A0A0K8RLH7, Ribonucloprotein in Ixodes ricinus

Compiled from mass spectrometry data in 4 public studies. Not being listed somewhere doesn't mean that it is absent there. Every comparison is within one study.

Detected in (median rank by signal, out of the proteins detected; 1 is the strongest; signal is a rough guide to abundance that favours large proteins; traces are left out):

  midgut  #280 of 810 (4 studies, 170 to 400)

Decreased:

  midgut of Ixodes ricinus nymphs | two days of feeding vs unfed | 2× (n=3)
  midgut of Ixodes ricinus nymphs | fully fed vs unfed | 9.1× (n=3)
  midgut of adult female Ixodes ricinus ticks | 5 days of feeding vs unfed | 2.8× (n=3)
  midgut of adult female Ixodes ricinus ticks | 11 days after detachment vs unfed | 2.3× (n=3)